# Uncharacterized protein (M0XTF9), Hordeum vulgare

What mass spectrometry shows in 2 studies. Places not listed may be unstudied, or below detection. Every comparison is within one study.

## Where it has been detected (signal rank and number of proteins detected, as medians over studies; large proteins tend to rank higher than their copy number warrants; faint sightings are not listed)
root tip	rank 280 of 3900 (1 study)
root	rank 390 of 1900 (1 study)
shoot	rank 400 of 1800 (1 study)

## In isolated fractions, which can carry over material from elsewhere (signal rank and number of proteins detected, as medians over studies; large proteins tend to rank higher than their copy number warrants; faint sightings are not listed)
root tip, chromosome-depleted fraction	rank 270 of 4200 (1 study)
root tip, chromosomes	rank 460 of 3400 (1 study)